# ZEAMMB73_Zm00001d042625 Pectinesterase in Zea mays

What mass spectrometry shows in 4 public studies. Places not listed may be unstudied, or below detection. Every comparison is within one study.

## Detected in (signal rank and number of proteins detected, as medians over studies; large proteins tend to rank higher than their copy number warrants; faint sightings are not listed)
* leaf; no. 970 of 1700 (1 study)
* root; no. 2300 of 5200 (1 study)

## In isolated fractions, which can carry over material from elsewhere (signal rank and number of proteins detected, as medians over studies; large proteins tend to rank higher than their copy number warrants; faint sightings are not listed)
* root apoplast, apoplastic fluid; no. 250 of 1200 (1 study)

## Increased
* drought (10 days) vs well-watered, in inbred B73 [RuBisCO-depleted leaf extracts of maize inbred B73]: 2-fold (n=3)